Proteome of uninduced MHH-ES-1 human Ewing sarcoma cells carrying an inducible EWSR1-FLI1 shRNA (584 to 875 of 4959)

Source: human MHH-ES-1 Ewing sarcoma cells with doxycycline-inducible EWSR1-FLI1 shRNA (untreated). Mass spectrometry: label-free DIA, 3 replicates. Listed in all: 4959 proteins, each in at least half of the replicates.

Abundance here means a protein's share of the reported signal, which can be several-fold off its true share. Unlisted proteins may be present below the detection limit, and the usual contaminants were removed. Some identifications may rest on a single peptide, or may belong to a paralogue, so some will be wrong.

gene	protein	abundance (%)
PSMC1	26S proteasome regulatory subunit 4	0.033
PGRMC1	Membrane-associated progesterone receptor component 1	0.033
GSR	Glutathione reductase, mitochondrial	0.032
OTUD4	OTU domain-containing protein 4	0.032
EIF6	Eukaryotic translation initiation factor 6	0.032
MAP1A	Microtubule-associated protein 1A	0.032
PSIP1	PC4 and SFRS1-interacting protein	0.032
PDCD11	Protein RRP5 homolog	0.032
PPWD1	Peptidylprolyl isomerase domain and WD repeat-containing protein 1	0.031
RAB7A	Ras-related protein Rab-7a	0.031
DDX46	Probable ATP-dependent RNA helicase DDX46	0.031
PRMT5	Protein arginine N-methyltransferase 5	0.031
NSUN2	RNA cytosine C(5)-methyltransferase NSUN2	0.031
TES	Testin	0.031
FARSA	Phenylalanine--tRNA ligase alpha subunit	0.031
CTNND1	Catenin delta-1	0.031
COPG1	Coatomer subunit gamma-1	0.031
CHD6	Chromodomain-helicase-DNA-binding protein 6	0.031
IPO9	Importin-9	0.031
AP2B1	AP-2 complex subunit beta	0.031
PSMC5	26S proteasome regulatory subunit 8	0.031
IARS2	Isoleucine--tRNA ligase, mitochondrial	0.031
RPL38	Large ribosomal subunit protein eL38	0.03
SNRPA	U1 small nuclear ribonucleoprotein A	0.03
SEC22B	Vesicle-trafficking protein SEC22b	0.03
ETF1	Eukaryotic peptide chain release factor subunit 1	0.03
CDC42	Cell division control protein 42 homolog	0.03
TRA2B	Transformer-2 protein homolog beta	0.03
ALDOC	Fructose-bisphosphate aldolase C	0.03
USP7	Ubiquitin carboxyl-terminal hydrolase 7	0.03
FDPS	Farnesyl pyrophosphate synthase	0.03
DNMT1	DNA (cytosine-5)-methyltransferase 1	0.03
SRP14	Signal recognition particle 14 kDa protein	0.03
STOML2	Stomatin-like protein 2, mitochondrial	0.03
ESD	S-formylglutathione hydrolase	0.03
SAE1	SUMO-activating enzyme subunit 1	0.03
NIBAN1	Protein Niban 1	0.03
ATM	Serine-protein kinase ATM	0.029
SNRPA1	U2 small nuclear ribonucleoprotein A'	0.029
PSMD3	26S proteasome non-ATPase regulatory subunit 3	0.029
CAPN2	Calpain-2 catalytic subunit	0.029
MTA2	Metastasis-associated protein MTA2	0.029
NPEPPS	Puromycin-sensitive aminopeptidase	0.029
IDH2	Isocitrate dehydrogenase [NADP], mitochondrial	0.029
NDUFA12	NADH dehydrogenase [ubiquinone] 1 alpha subcomplex subunit 12	0.029
ESYT1	Extended synaptotagmin-1	0.029
ANP32A	Acidic leucine-rich nuclear phosphoprotein 32 family member A	0.029
SF3A3	Splicing factor 3A subunit 3	0.029
RBM46	Probable RNA-binding protein 46	0.029
SPTBN2	Spectrin beta chain, non-erythrocytic 2	0.029
HOXC10	Homeobox protein Hox-C10	0.029
UHRF1	E3 ubiquitin-protein ligase UHRF1	0.029
PSMA4	Proteasome subunit alpha type-4	0.029
BCLAF1	Bcl-2-associated transcription factor 1	0.029
GLRX3	Glutaredoxin-3	0.028
GET3	ATPase GET3	0.028
CIRBP	Cold-inducible RNA-binding protein	0.028
CORO1C	Coronin-1C	0.028
DHCR24	Delta(24)-sterol reductase	0.028
TCF25	Ribosome quality control complex subunit TCF25	0.028
MDN1	Midasin	0.028
PDCD6IP	Programmed cell death 6-interacting protein	0.028
BLOC1S6	Biogenesis of lysosome-related organelles complex 1 subunit 6	0.028
TCOF1	Treacle protein	0.028
ATP6V1A	V-type proton ATPase catalytic subunit A	0.028
CCDC93	Coiled-coil domain-containing protein 93	0.028
MSH6	DNA mismatch repair protein Msh6	0.028
H3-3A	Histone H3.3	0.028
NDUFS1	NADH-ubiquinone oxidoreductase 75 kDa subunit, mitochondrial	0.028
BOP1	Ribosome biogenesis protein BOP1	0.028
SKP1	S-phase kinase-associated protein 1	0.028
PAFAH1B2	Platelet-activating factor acetylhydrolase IB subunit alpha2	0.028
MARCKSL1	MARCKS-related protein	0.028
COL14A1	Collagen alpha-1(XIV) chain	0.028
EIF3M	Eukaryotic translation initiation factor 3 subunit M	0.028
YME1L1	ATP-dependent zinc metalloprotease YME1L1	0.028
STT3A	Dolichyl-diphosphooligosaccharide--protein glycosyltransferase subunit STT3A	0.028
NAT10	RNA cytidine acetyltransferase	0.028
DYNC1I2	Cytoplasmic dynein 1 intermediate chain 2	0.027
BAZ1B	Tyrosine-protein kinase BAZ1B	0.027
SYNE2	Nesprin-2	0.027
RIPOR1	Rho family-interacting cell polarization regulator 1	0.027
CYC1	Cytochrome c1, heme protein, mitochondrial	0.027
CLUH	Clustered mitochondria protein homolog	0.027
GLS	Glutaminase kidney isoform, mitochondrial	0.027
PSMD12	26S proteasome non-ATPase regulatory subunit 12	0.027
PRMT1	Protein arginine N-methyltransferase 1	0.027
GSN	Gelsolin	0.027
UBAP2L	Ubiquitin-associated protein 2-like	0.027
LMBRD1	Lysosomal cobalamin transport escort protein LMBD1	0.027
PSMB4	Proteasome subunit beta type-4	0.027
RPLP2	Large ribosomal subunit protein P2	0.027
ATXN2L	Ataxin-2-like protein	0.027
XPO5	Exportin-5	0.027
HADHA	Trifunctional enzyme subunit alpha, mitochondrial	0.027
DECR1	2,4-dienoyl-CoA reductase [(3E)-enoyl-CoA-producing], mitochondrial	0.027
TP53BP1	TP53-binding protein 1	0.027
NUDT21	Cleavage and polyadenylation specificity factor subunit 5	0.026
DDX18	ATP-dependent RNA helicase DDX18	0.026
SNRPD1	Small nuclear ribonucleoprotein Sm D1	0.026
EIF4B	Eukaryotic translation initiation factor 4B	0.026
PSMD13	26S proteasome non-ATPase regulatory subunit 13	0.026
ZC3HAV1	Zinc finger CCCH-type antiviral protein 1	0.026
SDHA	Succinate dehydrogenase [ubiquinone] flavoprotein subunit, mitochondrial	0.026
OTUB1	Ubiquitin thioesterase OTUB1	0.026
AK2	Adenylate kinase 2, mitochondrial	0.026
FAU	Ubiquitin-like FUBI-ribosomal protein eS30 fusion protein	0.026
ELP3	Elongator complex protein 3	0.026
NCAPD2	Condensin complex subunit 1	0.026
CARS1	Cysteine--tRNA ligase, cytoplasmic	0.026
SF1	Splicing factor 1	0.026
EIF3H	Eukaryotic translation initiation factor 3 subunit H	0.026
G3BP2	Ras GTPase-activating protein-binding protein 2	0.026
ME1	NADP-dependent malic enzyme	0.026
SMC2	Structural maintenance of chromosomes protein 2	0.025
XPOT	Exportin-T	0.025
ATL3	Atlastin-3	0.025
MAPT	Microtubule-associated protein tau	0.025
RBM39	RNA-binding protein 39	0.025
ATP5F1C	ATP synthase F(1) complex subunit gamma, mitochondrial	0.025
MAT2B	Methionine adenosyltransferase 2 subunit beta	0.025
CBR1	Carbonyl reductase [NADPH] 1	0.025
CEP135	Centrosomal protein of 135 kDa	0.025
HIP1R	Huntingtin-interacting protein 1-related protein	0.025
PSMD8	26S proteasome non-ATPase regulatory subunit 8	0.025
EIF3J	Eukaryotic translation initiation factor 3 subunit J	0.025
NUCKS1	Nuclear ubiquitous casein and cyclin-dependent kinase substrate 1	0.025
ERAL1	GTPase Era, mitochondrial	0.025
SACS	Sacsin	0.025
HMGB1	High mobility group protein B1	0.025
DLD	Dihydrolipoyl dehydrogenase, mitochondrial	0.025
RNPS1	RNA-binding protein with serine-rich domain 1	0.025
CDC37	Hsp90 co-chaperone Cdc37	0.025
PLAA	Phospholipase A-2-activating protein	0.025
HECTD1	E3 ubiquitin-protein ligase HECTD1	0.025
NME1	Nucleoside diphosphate kinase A	0.025
HAT1	Histone acetyltransferase type B catalytic subunit	0.025
RPS24	Small ribosomal subunit protein eS24	0.024
ACTA1	Actin, alpha skeletal muscle	0.024
GTPBP4	GTP-binding protein 4	0.024
ARCN1	Coatomer subunit delta	0.024
RANBP2	E3 SUMO-protein ligase RanBP2	0.024
AIFM1	Apoptosis-inducing factor 1, mitochondrial	0.024
TPM4	Tropomyosin alpha-4 chain	0.024
SAMD9	Sterile alpha motif domain-containing protein 9	0.024
ALDH18A1	Delta-1-pyrroline-5-carboxylate synthase	0.024
HCFC1	Host cell factor 1	0.024
LUC7L2	Putative RNA-binding protein Luc7-like 2	0.024
CAPZA2	F-actin-capping protein subunit alpha-2	0.024
PSMD11	26S proteasome non-ATPase regulatory subunit 11	0.024
NUP93	Nuclear pore complex protein Nup93	0.024
SNRNP40	U5 small nuclear ribonucleoprotein 40 kDa protein	0.024
CYB5B	Cytochrome b5 type B	0.024
DDX39A	ATP-dependent RNA helicase DDX39A	0.024
RAB2A	Ras-related protein Rab-2A	0.024
PGAM5	Serine/threonine-protein phosphatase PGAM5, mitochondrial	0.024
GLOD4	Glyoxalase domain-containing protein 4	0.024
MTREX	Exosome RNA helicase MTR4	0.024
EMC1	ER membrane protein complex subunit 1	0.024
MSH2	DNA mismatch repair protein Msh2	0.023
U2SURP	U2 snRNP-associated SURP motif-containing protein	0.023
CYRIB	CYFIP-related Rac1 interactor B	0.023
TSR1	Pre-rRNA-processing protein TSR1 homolog	0.023
TRIP12	E3 ubiquitin-protein ligase TRIP12	0.023
NUDT5	ADP-sugar pyrophosphatase	0.023
FXR1	RNA-binding protein FXR1	0.023
AKR1A1	Aldo-keto reductase family 1 member A1	0.023
PRRC2C	Protein PRRC2C	0.023
LBR	Delta(14)-sterol reductase LBR	0.023
PSMB5	Proteasome subunit beta type-5	0.023
ARPC2	Actin-related protein 2/3 complex subunit 2	0.022
PRPF6	Pre-mRNA-processing factor 6	0.022
RO60	RNA-binding protein RO60	0.022
DYNLL1	Dynein light chain 1, cytoplasmic	0.022
PSMB2	Proteasome subunit beta type-2	0.022
SSR1	Translocon-associated protein subunit alpha	0.022
DYNC2H1	Cytoplasmic dynein 2 heavy chain 1	0.022
DBR1	Lariat debranching enzyme	0.022
SEC61G	Protein transport protein Sec61 subunit gamma	0.022
DCTN1	Dynactin subunit 1	0.022
UCHL5	Ubiquitin carboxyl-terminal hydrolase isozyme L5	0.022
NOLC1	Nucleolar and coiled-body phosphoprotein 1	0.022
COX4I1	Cytochrome c oxidase subunit 4 isoform 1, mitochondrial	0.022
SEC31A	Protein transport protein Sec31A	0.022
PMVK	Phosphomevalonate kinase	0.022
NUDCD1	NudC domain-containing protein 1	0.022
GSPT1	Eukaryotic peptide chain release factor GTP-binding subunit ERF3A	0.022
ARIH2	E3 ubiquitin-protein ligase ARIH2	0.022
RPL34	Large ribosomal subunit protein eL34	0.022
CHD3	Chromodomain-helicase-DNA-binding protein 3	0.021
BAG6	Large proline-rich protein BAG6	0.021
CHD4	Chromodomain-helicase-DNA-binding protein 4	0.021
CTTN	Src substrate cortactin	0.021
TFG	Protein TFG	0.021
HNRNPAB	Heterogeneous nuclear ribonucleoprotein A/B	0.021
CALU	Calumenin	0.021
YBX3	Y-box-binding protein 3	0.021
DDX3X	ATP-dependent RNA helicase DDX3X	0.021
DKC1	H/ACA ribonucleoprotein complex subunit DKC1	0.021
BTF3L4	Transcription factor BTF3 homolog 4	0.021
ACAA2	3-ketoacyl-CoA thiolase, mitochondrial	0.021
NNT	NAD(P) transhydrogenase, mitochondrial	0.021
SAFB	Scaffold attachment factor B1	0.021
FAM91A1	Protein FAM91A1	0.021
WDR1	WD repeat-containing protein 1	0.021
VAT1	Synaptic vesicle membrane protein VAT-1 homolog	0.021
GDI1	Rab GDP dissociation inhibitor alpha	0.021
ACADVL	Very long-chain specific acyl-CoA dehydrogenase, mitochondrial	0.021
NCF2	Neutrophil cytosol factor 2	0.021
PSMA3	Proteasome subunit alpha type-3	0.021
SEC24C	Protein transport protein Sec24C	0.021
CYRIA	CYFIP-related Rac1 interactor A	0.021
IMPDH2	Inosine-5'-monophosphate dehydrogenase 2	0.021
FLNC	Filamin-C	0.021
DSTN	Destrin	0.021
DIAPH1	Protein diaphanous homolog 1	0.021
HDAC2	Histone deacetylase 2	0.021
EIF2A	Eukaryotic translation initiation factor 2A	0.021
RBM12	RNA-binding protein 12	0.021
EWSR1	RNA-binding protein EWS	0.021
SEMG1	Semenogelin-1	0.021
STAT3	Signal transducer and activator of transcription 3	0.021
SMCHD1	Structural maintenance of chromosomes flexible hinge domain-containing protein 1	0.02
HADHB	Trifunctional enzyme subunit beta, mitochondrial	0.02
ATP5PO	ATP synthase peripheral stalk subunit OSCP, mitochondrial	0.02
UBE2N	Ubiquitin-conjugating enzyme E2 N	0.02
AGL	Glycogen debranching enzyme	0.02
KTN1	Kinectin	0.02
GPS1	COP9 signalosome complex subunit 1	0.02
DDX47	Probable ATP-dependent RNA helicase DDX47	0.02
EIF4H	Eukaryotic translation initiation factor 4H	0.02
PSPH	Phosphoserine phosphatase	0.02
ITGB1	Integrin beta-1	0.02
MRTO4	mRNA turnover protein 4 homolog	0.02
MAN2C1	Alpha-mannosidase 2C1	0.02
RBM25	RNA-binding protein 25	0.02
NAXE	NAD(P)H-hydrate epimerase	0.02
SRP72	Signal recognition particle subunit SRP72	0.02
SUPT6H	Transcription elongation factor SPT6	0.02
DLST	Dihydrolipoyllysine-residue succinyltransferase component of 2-oxoglutarate dehydrogenase complex, mitochondrial	0.02
PSMA7	Proteasome subunit alpha type-7	0.02
TXN	Thioredoxin	0.02
NUP133	Nuclear pore complex protein Nup133	0.02
DDX23	Probable ATP-dependent RNA helicase DDX23	0.02
SRP54	Signal recognition particle subunit SRP54	0.02
RPAP3	RNA polymerase II-associated protein 3	0.02
TAGLN2	Transgelin-2	0.02
NDUFS2	NADH dehydrogenase [ubiquinone] iron-sulfur protein 2, mitochondrial	0.02
COMT	Catechol O-methyltransferase	0.02
FUBP3	Far upstream element-binding protein 3	0.02
ADSL	Adenylosuccinate lyase	0.02
NSF	Vesicle-fusing ATPase	0.02
KDM1A	Lysine-specific histone demethylase 1A	0.02
HDAC1	Histone deacetylase 1	0.02
NPLOC4	Nuclear protein localization protein 4 homolog	0.02
FNBP1	Formin-binding protein 1	0.02
PAK2	Serine/threonine-protein kinase PAK 2	0.019
RRP12	RRP12-like protein	0.019
TRAPPC9	Trafficking protein particle complex subunit 9	0.019
GPD2	Glycerol-3-phosphate dehydrogenase, mitochondrial	0.019
PGAM4	Probable phosphoglycerate mutase 4	0.019
ARFGEF2	Brefeldin A-inhibited guanine nucleotide-exchange protein 2	0.019
PLCD1	1-phosphatidylinositol 4,5-bisphosphate phosphodiesterase delta-1	0.019
GNB1	Guanine nucleotide-binding protein G(I)/G(S)/G(T) subunit beta-1	0.019
UBTF	Nucleolar transcription factor 1	0.019
TIMM44	Mitochondrial import inner membrane translocase subunit TIM44	0.019
RBBP7	Histone-binding protein RBBP7	0.019
NUP155	Nuclear pore complex protein Nup155	0.019
PKN2	Serine/threonine-protein kinase N2	0.019
AIMP1	Aminoacyl tRNA synthase complex-interacting multifunctional protein 1	0.019
ADSS2	Adenylosuccinate synthetase isozyme 2	0.019
CARS2	Probable cysteine--tRNA ligase, mitochondrial	0.019
MMS22L	Protein MMS22-like	0.019
HNRNPH3	Heterogeneous nuclear ribonucleoprotein H3	0.019
PDHB	Pyruvate dehydrogenase E1 component subunit beta, mitochondrial	0.019
SURF4	Surfeit locus protein 4	0.019
CORO1B	Coronin-1B	0.019
CAT	Catalase	0.019
MAGI3	Membrane-associated guanylate kinase, WW and PDZ domain-containing protein 3	0.019
DDX42	ATP-dependent RNA helicase DDX42	0.019
PRDX4	Peroxiredoxin-4	0.019
MAPK1	Mitogen-activated protein kinase 1	0.019
LMAN2	Vesicular integral-membrane protein VIP36	0.019
SLC1A5	Neutral amino acid transporter B(0)	0.019
GPATCH4	G patch domain-containing protein 4	0.019
TOMM22	Mitochondrial import receptor subunit TOM22 homolog	0.019
DHX16	Pre-mRNA-splicing factor ATP-dependent RNA helicase DHX16	0.019
PRDX5	Peroxiredoxin-5, mitochondrial	0.019
SAR1A	Small COPII coat GTPase SAR1A	0.018
CSRP1	Cysteine and glycine-rich protein 1	0.018
OAS3	2'-5'-oligoadenylate synthase 3	0.018
HSD17B11	Estradiol 17-beta-dehydrogenase 11	0.018